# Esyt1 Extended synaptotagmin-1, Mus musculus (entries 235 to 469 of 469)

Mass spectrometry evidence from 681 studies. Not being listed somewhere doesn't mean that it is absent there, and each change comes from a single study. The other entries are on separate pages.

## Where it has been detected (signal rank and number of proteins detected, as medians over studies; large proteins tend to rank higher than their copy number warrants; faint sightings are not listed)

• kidney  no. 1800 of 5500 (22 studies, middle half 1500 to 2500)
• quadriceps muscle  no. 1300 of 3100 (3 studies, 1300 to 1600)
• Pfa1 embryonic fibroblasts  no. 1300 of 2800 (1 study)
• oocytes and preimplantation embryos  no. 1300 of 2600 (1 study)
• Y1 cells  no. 1500 of 3400 (1 study)
• right ventricle  no. 1800 of 4900 (3 studies, 1500 to 2100)
• pancreatic cancer cells  no. 2100 of 7100 (1 study)
• intestinal epithelial cells  no. 2200 of 7300 (1 study)
• gastrocnemius muscle  no. 1500 of 3400 (5 studies, 910 to 2100)
• brainstem  no. 1800 of 5000 (2 studies, 1600 to 2000)
• BMA3.1A7 cells  no. 1900 of 5500 (1 study)
• left ventricle  no. 1800 of 4800 (5 studies, 1300 to 2300)
• cerebral cortex  no. 2100 of 6500 (8 studies, middle half 1800 to 3500)
• brain  no. 2000 of 5800 (32 studies, middle half 1700 to 2900)
• striatum  no. 2400 of 7800 (3 studies, 2000 to 4300)
• small intestine  no. 2100 of 6000 (2 studies, 1900 to 2200)
• ventral tegmental area  no. 1500 of 3200 (1 study)
• liver  no. 2000 of 5300 (67 studies, middle half 1500 to 2500)
• J774A.1 cells  no. 2100 of 5900 (1 study)
• pancreatic ductal adenocarcinoma xenograft (Homo sapiens with Mus musculus)  no. 1400 of 2800 (1 study)
• flexor digitorum brevis muscle  no. 1100 of 1700 (1 study)
• tibialis anterior muscle  no. 1200 of 2000 (3 studies, 930 to 1300)
• fetal liver HSPCs  no. 1700 of 3800 (1 study)
• skeletal muscle fibers  no. 1200 of 1800 (1 study)
• B16-F10 cells  no. 2400 of 7400 (1 study)
• gastric epithelial cells  no. 1800 of 4400 (1 study)
• gastruloids  no. 2000 of 5000 (1 study)
• rectus femoris muscle  no. 1500 of 2700 (1 study)
• embryonic stem cells  no. 2200 of 5300 (19 studies, middle half 1600 to 2500)
• intestinal organoids  no. 2200 of 5300 (2 studies, 1700 to 2600)
• neuroblastoma tumor  no. 2700 of 8200 (2 studies, 1600 to 3800)
• cerebellum  no. 2300 of 6000 (6 studies, 1300 to 3200)
• 3T3-L1 adipocytes  no. 1700 of 3000 (1 study)
• Paneth cells (Mus musculus with Salmonella enterica)  no. 2100 of 4600 (1 study)
• nucleus accumbens  no. 2300 of 5400 (1 study)
• heart infarct border zone  no. 1700 of 2900 (1 study)
• Paneth cells  no. 2200 of 4600 (1 study)
• MPC3 cells  no. 1600 of 2500 (1 study)
• posterior presomitic mesoderm  no. 2800 of 7400 (1 study)
• hypothalamus  no. 2700 of 6700 (4 studies, 2000 to 3200)
• pluripotent stem cells  no. 2800 of 7000 (1 study)
• frontal cortex  no. 2500 of 5400 (2 studies)
• B16 cells  no. 2500 of 5600 (1 study)
• CGR8 cells  no. 2700 of 6000 (1 study)
• AML12 cells  no. 2300 of 4100 (3 studies, 1800 to 2900)
• Hepa 1-6 cells  no. 3100 of 7800 (1 study)
• retina  no. 2800 of 6100 (5 studies, 2300 to 3800)
• hippocampus  no. 2900 of 5900 (12 studies, middle half 2200 to 3300)
• cancer-associated fibroblasts  no. 2800 of 5500 (1 study)
• kidney tubules  no. 3000 of 6100 (2 studies, 2900 to 3100)
• neural retina  no. 3100 of 6200 (2 studies, 2900 to 3300)
• somites  no. 3400 of 7500 (1 study)
• anterior presomitic mesoderm  no. 3400 of 7500 (1 study)
• midbrain  no. 2900 of 5100 (1 study)
• prefrontal cortex  no. 3200 of 6200 (3 studies, 1900 to 3500)
• cortex  no. 3300 of 6700 (1 study)
• Pfa1 cells  no. 2700 of 4100 (1 study)
• testis  no. 3800 of 7200 (5 studies, 800 to 6600)
• embryonic cerebral cortex  no. 3400 of 5300 (1 study)
• pancreatic cancer organoids  no. 3400 of 5100 (1 study)
• mammary xenograft tumor (Homo sapiens with Mus musculus)  no. 4600 of 8100 (1 study)
• cortical neurons  no. 5300 of 8600 (1 study)
• primary neurons  no. 5900 of 9200 (1 study)

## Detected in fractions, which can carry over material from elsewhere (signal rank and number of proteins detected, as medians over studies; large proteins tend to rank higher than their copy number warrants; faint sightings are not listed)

• bone marrow-derived macrophages, phagosomes  no. 14 of 2100 (1 study)
• bone marrow, membranes  no. 39 of 8500 (1 study)
• spleen, integral membranes  no. 29 of 2200 (1 study)
• lung, integral membranes  no. 34 of 2200 (1 study)
• bone marrow-derived dendritic cells, phagosomes  no. 38 of 2300 (1 study)
• urinary bladder, integral membranes  no. 54 of 1800 (1 study)
• embryonic fibroblasts, membranes  no. 82 of 3700 (1 study)
• splenic dendritic cells, intracellular compartment  no. 52 of 1500 (1 study)
• splenic dendritic cells, plasma membrane  no. 74 of 1400 (1 study)
• primary myoblasts, cytoplasm  no. 160 of 3800 (1 study)
• intestine, integral membranes  no. 120 of 1900 (1 study)
• T-cell blasts, exosomes  no. 180 of 3100 (1 study)
• skeletal muscle, integral membranes  no. 130 of 1100 (1 study)
• gonadal white adipocytes, culture medium  no. 350 of 6900 (1 study)
• brain microvessels, microvascular fragments  no. 430 of 9100 (1 study)
• T-cell blasts, T-cell immunological synaptosomes  no. 300 of 3300 (1 study)
• lung, nuclear extract  no. 470 of 7400 (1 study)
• C2C12 cells, cytoplasm  no. 460 of 6900 (1 study)
• brown adipose tissue, mitochondria  no. 370 of 4300 (1 study)
• gastrocnemius muscle, soluble fraction  no. 400 of 4300 (1 study)
• small intestinal epithelial cells, membranes  no. 480 of 6400 (1 study)
• inferior colliculus, synaptosome-enriched P2 fraction  no. 430 of 4700 (1 study)
• RAW264.7 cells, phagosomes  no. 340 of 2800 (1 study)
• heart, integral membranes  no. 220 of 1100 (1 study)
• GT1-7 cells, light organelle pellet  no. 420 of 3500 (1 study)
• mesothelial cells, membranes  no. 550 of 6000 (1 study)
• hepatic stellate cells, membranes  no. 450 of 3900 (1 study)
• induced regulatory T cells, cell surface  no. 360 of 2400 (1 study)
• heart, membranes  no. 530 of 4900 (1 study)
• embryonic fibroblasts, chromatin gradient fraction 2  no. 350 of 1900 (1 study)
• adipocytes, extracellular vesicles  no. 350 of 1800 (1 study)
• lung, insoluble fraction  no. 390 of 2000 (1 study)
• lung, soluble fraction  no. 400 of 1900 (1 study)
• GT1-7 cells, mitochondria  no. 580 of 3400 (1 study)
• macrophages, ribosomes  no. 380 of 1400 (1 study)
• MH-S cells, extracellular vesicles  no. 690 of 4300 (1 study)
• tail tendon, soluble fraction  no. 560 of 2600 (1 study)
• MC3T3-E1 cells, matrix vesicles  no. 470 of 1600 (1 study)
• kidney, integral membranes  no. 490 of 1700 (1 study)
• embryonic fibroblasts, chromatin gradient fraction 4  no. 530 of 1900 (1 study)
• pancreas, soluble fraction  no. 790 of 4000 (1 study)
• brain, membranes  no. 850 of 4300 (2 studies, 710 to 990)
• iKras PDAC cells, RNA-bound proteins (OOPS interface)  no. 610 of 2200 (1 study)
• heart, mitochondria  no. 600 of 2000 (1 study)
• retina, membranes  no. 890 of 4200 (1 study)
• iKras PDAC cells, OOPS organic phase  no. 740 of 2600 (1 study)
• bone marrow, cytoplasm  no. 1300 of 8000 (1 study)
• brain and spinal cord, myelin  no. 990 of 4400 (1 study)
• brown adipocytes, mitochondria  no. 860 of 3200 (1 study)
• C2C12 cells, nucleus  no. 1200 of 5800 (1 study)
• spinal cord, insoluble fraction  no. 1000 of 3800 (1 study)
• cerebral cortex, synaptoneurosomes  no. 1600 of 8600 (1 study)
• heart left ventricle, soluble fraction  no. 1300 of 5500 (1 study)
• bone marrow neutrophils, neutrophil extracellular traps  no. 1300 of 4600 (1 study)
• liver, cytoplasm  no. 1700 of 6600 (1 study)
• liver, nuclear extract  no. 1800 of 6500 (1 study)
• cerebral cortex, synaptosomes  no. 2100 of 8100 (1 study)

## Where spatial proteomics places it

• endoplasmic reticulum and golgi apparatus  E14TG2a cells

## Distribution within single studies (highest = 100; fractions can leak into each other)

• intestinal smooth muscle 100, intestinal crypt (Paneth cell-enriched) 47, intestinal villus 32
• lung 100, spleen 41, thymus 20, kidney 3
• 4-cell embryo 100, late 1-cell embryo 100, late 2-cell embryo 99, MII oocytes 95, down to blastocyst 42
• tendon 100, muscle-tendon junction 26, skeletal muscle 19
• cultured microglia 100, BV-2 cells 40, microglia 16
• gonadal adipose tissue 100, subcutaneous white adipose tissue 79, lung 53, stomach 26, down to kidney 5
• fractions of neural stem cells: nucleus 100, whole 72, cytosol 21
• cerebellum 100, tectum 87, striatum 47, frontal cortex 42, down to hippocampus 33
• fractions of 4T1 cells: 2800 g pellet 100, large extracellular vesicles 47, blebbisomes 32, small extracellular vesicles 12, down to motile vesicles 6

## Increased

• leukemia with heterozygous mutant IL7R vs control pro/pre-B cells — sorted CD45-intermediate B220-intermediate IgM-negative pro- and pre-B cell precursors from bone marrow of mice — 1.8x (n=3)
• 4 weeks vs 1 week of age — brain of C57BL/6J mice — 1.6x (n=9)
• C. rodentium-attached vs non-attached cells, wild-type infection at 6 dpi — EpCAM+ colonic epithelial cells sorted from distal colon of C57BL/6 mice — 1.3x (n=3)
• lysolecithin lesion at 7 dpi vs no injection — corpus callosum of mice — 1.5x (n=4)
• CYLD-deficient vs wild-type, day 3 of reprogramming — mouse embryonic fibroblasts and early iPSC colonies during reprogramming with Yamanaka factors — 2.2x (n=3)
• serum/LIF steady state vs 2iL ground state — mouse E14Tg2a embryonic stem cells — 1.5x (n=3)
• Elp3 knockout vs control, both DMSO — mouse EPP2 pancreatic cancer cells with doxycycline-induced Cas9 — 1.7x (n=5)
• Ctu1 knockout vs control, both with 50 nM rapamycin — mouse EPP2 pancreatic cancer cells with doxycycline-induced Cas9 — 1.9x (n=5)
• Elp3 knockout vs control, both with 50 nM rapamycin — mouse EPP2 pancreatic cancer cells with doxycycline-induced Cas9 — 2.2x (n=5)
• day 4 neutrophils vs day 0 progenitors, control cells — neutrophils differentiated from mouse Hoxb8 cells for 4 days vs mouse Hoxb8 cell-derived progenitors, before differentiation — 2.6x (n=3)
• unilateral ureteral obstruction vs sham operation — kidney of adult mice — 60x (n=5)
• Pkd1nl/nl vs wild type — extracted fraction of kidneys from mice — 3.3x (n=4)
• liver-specific Uox knockout vs control — kidney of mice with hepatocyte-specific Uox deletion and control mice — 1.8x (n=6)
• Slc33a1 knockout with empty vector vs Slc33a1 cDNA add-back — Slc33a1 knockout KPK mouse lung cancer cells — 1.3x (n=3)
• AML1-ETO-driven vs MLL-AF9-driven leukemia — leukemia stem cell-enriched GFP+Kit+ bone marrow cells from mice transplanted with LSK cells transduced with an oncogene — 3.2x (n=4)
• advanced NASH (fibrotic) vs normal — liver of mice — 1.8x (n=8)
• high-fat diet vs regular chow diet, 6 months — liver of Ldlr-deficient mice — 3.1x (n=6)
• hepatocyte-specific Atg7 knockout vs control — cytoplasmic fraction of livers from 3-month-old C57BL/6 mice — 2.2x
• bleomycin vs saline, in Vcan heterozygous mice — lung tissue of mice — 1.6x (n=3)
• 4F mini-oocytes (day 21) vs in vivo fully grown oocytes — oocyte-like cells (mini-oocytes) induced in culture from mouse embryonic stem cells vs fully grown oocytes collected from ovaries of mice — 1.6x (n=3)
• 8F mini-oocytes (day 21) vs in vivo fully grown oocytes — oocyte-like cells (mini-oocytes) induced in culture from mouse embryonic stem cells vs fully grown oocytes collected from ovaries of mice — 1.6x (n=3)
• valinomycin vs vehicle — mouse NIH-3T3 fibroblasts — 1.9x (n=3)
• postnatal day 5 vs day 2 — oocytes isolated from mouse ovaries — 5.8x (n=6)
• ERK inhibitor (24 h) vs DMSO — primary myoblasts isolated from mouse gastrocnemius muscle and expanded in culture — 2.2x (n=3)
• IFN-γ activation vs resting — phagosomes isolated from RAW264.7 mouse macrophages — 3.1x (n=3)
• Pkp2 conditional knockout vs control — right ventricle of mice — 1.4x (n=5)
• 4 weeks vs 1 week of age — spleen of C57BL/6J mice — 1.8x (n=10)
• human aromatase overexpression (AROM+) vs wild type — testis of 11-month-old male mice — 4.7x (n=3)
• Mov10l1 conditional knockout vs littermate control — testes of adult mice — 3.2x (n=5)
• NHWD870 (4 mg/kg, 3 weeks) vs untreated — testis of six-week-old male C57 mice — 1.3x (n=3)

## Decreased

• LPS + IL-4 stimulation vs naive — primary B cells from mouse lymph nodes, activated in culture — 1.6x (n=3)
• activated vs naive — primary B cells from mouse lymph nodes — 1.9x (n=3)
• LPS and IL-4 (24 h) vs naive — CD19+ B cells sorted from lymph nodes of adult C57BL/6 mice — 1.6x (n=3)
• TLR9 ligand added vs none, in wild-type B cells stimulated with anti-IgM and anti-CD40 — splenic CD23+ B cells from mice, purified and stimulated in vitro — 1.4x (n=4)
• TLR9 ligand added vs none, in Rock1 knockout B cells stimulated with anti-IgM and anti-CD40 — splenic CD23+ B cells from mice, purified and stimulated in vitro — 1.4x (n=4)
• anti-CD40 + IL-4 (40 h) vs naive — B cells purified from lymph nodes of adult C57BL/6 mice — 2.3x (n=3)
• anti-IgM (40 h) vs naive — B cells purified from lymph nodes of adult C57BL/6 mice — 2x (n=3)
• anti-IgM + anti-CD40 (40 h) vs naive — B cells purified from lymph nodes of adult C57BL/6 mice — 2.5x (n=3)
• anti-IgM + anti-CD40 + IL-4 (40 h) vs naive — B cells purified from lymph nodes of adult C57BL/6 mice — 3.4x (n=3)
• anti-IgM + IL-4 (40 h) vs naive — B cells purified from lymph nodes of adult C57BL/6 mice — 3x (n=3)
• blastocyst vs full-grown oocyte — blastocysts from C57BL/6J female x PWK/PhJ male mice, cultured in vitro from 8-cell embryos vs full-grown oocytes of C57BL/6J female mice — 2.3x (n=2)
• 24 h anti-CD3/CD28 activation vs resting, wild type — naive CD4 T cells sorted from lymph nodes of mice — 1.8x (n=3)
• CD3/CD28 stimulation for 48 h vs not stimulated, Foxk1 knockout — CD8+ T cells from wild-type mice — 2.2x (n=4)
• day 3 vs day 0 of reprogramming, wild-type — mouse embryonic fibroblasts and early iPSC colonies during reprogramming with Yamanaka factors — 2.7x (n=3)
• day 3 vs day 0 of reprogramming, CYLD-deficient — mouse embryonic fibroblasts and early iPSC colonies during reprogramming with Yamanaka factors — 1.7x (n=3)
• 48 h of epiblast-like cell induction vs untreated — mouse embryonic stem cells (E14TG2a) differentiated towards epiblast-like cells — 3.2x (n=4)
• 72 h of epiblast-like cell induction vs untreated — mouse embryonic stem cells (E14TG2a) differentiated towards epiblast-like cells — 3.8x (n=4)
• epiblast-like stem cells (72 h) vs 2iL ground state — mouse E14Tg2a embryonic stem cells — 1.5x (n=3)
• epiblast-like cells (48 h differentiation) vs naive embryonic stem cells, both wild type — epiblast-like cells differentiated for 48 h from mouse J1 embryonic stem cells vs naive mouse J1 embryonic stem cells cultured in 2i/LIF — 1.6x (n=3)
• 8 weeks high-fat diet vs 8 weeks regular chow — epididymal visceral white adipose tissue of mice — 1.9x (n=5)
• 4 weeks high-fat diet then 4 weeks chow vs 8 weeks regular chow — epididymal visceral white adipose tissue of mice — 1.7x (n=5)
• 48 h vs 0 h — mouse embryonic stem cell-derived gastruloids — 2.3x (n=3)
• 72 h vs 0 h — mouse embryonic stem cell-derived gastruloids — 2x (n=3)
• 96 h vs 0 h — mouse embryonic stem cell-derived gastruloids — 2x (n=3)
• 120 h vs 0 h — mouse embryonic stem cell-derived gastruloids — 2x (n=3)
• Kras G12D induction (doxycycline 24 h) vs uninduced — RNA-crosslinked protein interface fraction (OOPS) of mouse iKras pancreatic ductal adenocarcinoma cells — 1.5x (n=6)
• Kdm5b knockout pool vs wild type, both untreated — immortalized adult-derived mouse microglial (IMG) cells — 1.5x (n=3)
• Kdm5b knockout pool vs wild type, both with LPS for 24 h — immortalized adult-derived mouse microglial (IMG) cells — 1.6x (n=3)
• differentiated enterocyte-like state (Wnt inhibition with IWP-2) vs crypt-like state (Wnt stimulation with CHIR99021) — mini-gut organoids grown from mouse Lgr5+ intestinal stem cells in Matrigel — 1.7x (n=3)
• differentiated (Wnt inhibition, IWP-2) vs crypt-like (Wnt stimulation, CHIR99021) — mini-gut organoids grown in Matrigel from mouse Lgr5+ intestinal stem cells — 1.9x (n=3)
• monocytic MDSC vs TAM — purified monocytic myeloid-derived suppressor cells differentiated ex vivo from bone marrow of C57BL/6 mice vs ex vivo differentiated bone marrow-derived myeloid cells of C57BL/6 mice cultured in B16F0-MCSF conditioned medium — 3.4x (n=3)
• morula vs 8-cell embryo — mouse oocytes and pre-implantation embryos, zona pellucida removed — 3.3x (n=2)
• valinomycin with oleic acid vs valinomycin alone — mouse NIH-3T3 fibroblasts — quantified only in Valinomycin (n=3)
• round spermatids vs late diplotene spermatocytes — sorted male germ cells from mouse testis — 21x (n=3)
• cold (5 °C) vs thermoneutral (30 °C), 3 weeks — subcutaneous white adipose tissue of male C57BL/6J mice — 1.7x (n=5)

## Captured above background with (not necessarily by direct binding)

• astrocyte TurboID endfoot pull-down vs tdTomato control pull-down, both PBS-injected — streptavidin pull-downs of biotinylated proteins from isolated cortical blood vessels of adult mice with astrocyte-specific AAV expression — quantified only in TurboID PBS (n=3)
• astrocyte TurboID endfoot pull-down vs tdTomato control pull-down, both LPS-injected — streptavidin pull-downs of biotinylated proteins from isolated cortical blood vessels of adult mice with astrocyte-specific AAV expression — quantified only in TurboID LPS (n=3)
• FAM134B1/FAM134B2 complex pull-down vs uninduced control — BiCAP GFP-trap pull-downs of FAM134B1-Venus fragment complexes from C2C12 myotubes — 4.4x (n=4)
• CD6-Strep-tag pull-down vs untagged wild-type control, both stimulated 30 s with anti-CD3 and anti-CD4 — Strep-Tactin pull-downs from long-term expanded primary CD4+ T cells of C57BL/6 mice — 2.2x (n=11)
• CD5-OST pull-down vs wild-type control pull-down, not stimulated — Strep-Tactin pull-downs from short-term expanded primary CD4+ T cells of mice — 2.4x (n=3)
• CD5-OST pull-down vs wild-type control pull-down, anti-CD3 and anti-CD4 stimulation for 30 s — Strep-Tactin pull-downs from short-term expanded primary CD4+ T cells of mice — 2.3x (n=3)
• anti-GR pull-down vs IgG pull-down, in wild-type cells — anti-GR ChIP pull-downs from mouse embryonic fibroblasts — 19x (n=3)
• ATG7(1) pull-down vs empty vector pull-down — anti-FLAG pull-downs from Atg7 knockout mouse embryonic fibroblasts — 2x (n=3)
• Advillin-Cre TurboID vs Cre-negative control, both given biotin water — streptavidin pull-downs from plantar paw skin of adult mice fed biotin water — 3.4x (n=9)
• B2 SINE 5' fragment RNA pull-down vs biotin-only pull-down — sciatic nerve axoplasm of mice, pulled down with biotinylated RNA — 3.2x (n=3)
• B2 SINE 3' fragment RNA pull-down vs biotin-only pull-down — sciatic nerve axoplasm of mice, pulled down with biotinylated RNA — 2.4x (n=3)
• neurofascin-155-TurboID proximity labelling vs no-TurboID control — streptavidin pull-downs from sternocleidomastoid muscle of biotin-injected mice — quantified only in Nfasc-TurboID (n=2)

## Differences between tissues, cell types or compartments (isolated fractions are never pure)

• MoVes vs small EVs — extracellular vesicles from mouse 4T1 breast cancer cells — 1.9x lower (n=3)
• MoVes vs large EVs — extracellular vesicles from mouse 4T1 breast cancer cells — 9.1x lower (n=3)
• brain capillary fraction vs whole brain lysate — Mus musculus — 22x higher (n=4)
• isolated brain endothelial cells vs full brain tissue — Mus musculus — 27x higher (n=4)
• cerebellum vs frontal cortex — Mus musculus — 2.4x higher (n=8)
• distal vs proximal colon epithelium — Mus musculus — 1.5x higher (n=4)
• RFP-positive vs reporter-negative cells — FACS-sorted cells from mouse embryonic stem cell-derived gastruloids — 2x higher (n=3)
• crypt region (Paneth cell-enriched) vs smooth muscle — laser-capture microdissected regions of mouse small intestine — 1.9x lower (n=3)
• lung vs kidney — Mus musculus — 29x higher (n=3)
• lung vs liver, ZT7 — Mus musculus nuclear extract — 6.9x higher (n=3)
• lung vs liver, ZT10 — Mus musculus nuclear extract — 5.7x higher (n=3)
• nucleus vs cytosol — mouse neural stem cells — 4x higher (n=4)
• sorted mast cells vs total peritoneal exudate cells — Mus musculus — 3.6x higher (n=6)
• exosomes vs parental cell lysate — Mus musculus T-cell blasts — 2.4x higher (n=3)
• exosomes vs parental cell lysate — Mus musculus T-cell blasts — 1.7x higher (n=3)
• tendon vs central muscle — soleus muscle of mice, dissected into parts — 5.2x higher (n=4)
• tendon vs muscle-tendon junction — soleus muscle of mice, dissected into parts — 4x higher (n=4)
• thymus vs spleen — Mus musculus — 2.4x lower (n=3)

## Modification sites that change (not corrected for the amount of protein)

• S28 phosphorylation (Q3U7R1): dexamethasone vs untreated, both unstimulated — mouse 3T3-L1 adipocytes differentiated in culture — 2.8x lower (n=4)
• S314 phosphorylation (Q3U7R1): HBSS starvation (1 h) vs fed DMEM, in ULK1-re-expressing cells — ULK1/ULK2 double knockout mouse embryonic fibroblasts — 2.5x higher (n=5)
• S847 phosphorylation (Q3U7R1): 32 °C vs 37 °C, both in 350 mOsm/l medium — quiescent primary lung fibroblasts from mice, grown to confluence in culture — 1.7x lower (n=2)
• S951 phosphorylation (Q3U7R1): HBSS starvation (1 h) vs fed DMEM, in ULK1-re-expressing cells — ULK1/ULK2 double knockout mouse embryonic fibroblasts — 1.9x higher (n=5)
• S951 phosphorylation (Q3U7R1): 72 h of epiblast-like cell induction vs untreated — mouse embryonic stem cells (E14TG2a) differentiated towards epiblast-like cells — 7.6x lower (n=4)
• Y349 phosphotyrosine (Q3U7R1): Fgfr2 lacking exon 18 vs full-length Fgfr2 — mouse NMuMG mammary epithelial cells stably expressing the indicated construct — 2.5x higher (n=3)
• Y622 phosphorylation (Q3U7R1): compound 258 (30 min) vs vehicle (30 min) — muscle bundles of mice — 15x higher (n=5)
• Y664 phosphotyrosine (Q3U7R1): Fgfr2 lacking exon 18 vs full-length Fgfr2 — mouse NMuMG mammary epithelial cells stably expressing the indicated construct — 5.1x higher (n=3)
• Y997 phosphorylation (Q3U7R1): dexamethasone vs untreated, both unstimulated — mouse 3T3-L1 adipocytes differentiated in culture — 4.6x lower (n=4)
• Y997 phosphorylation (Q3U7R1): Fgfr2 lacking exon 18 fused to Bicc1 vs full-length Fgfr2 fused to Bicc1 — mouse NMuMG mammary epithelial cells stably expressing the indicated construct — 1.9x higher (n=3)